# Acyl-coenzyme A oxidase (LOC100810829), Glycine max

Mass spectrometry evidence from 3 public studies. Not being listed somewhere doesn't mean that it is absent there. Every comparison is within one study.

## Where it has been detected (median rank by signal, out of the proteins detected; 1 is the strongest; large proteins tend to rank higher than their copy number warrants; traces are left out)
• root  #2400 of 5500 (1 study)
• radicle  #2100 of 3100 (1 study)
• leaf  #3400 of 7200 (1 study)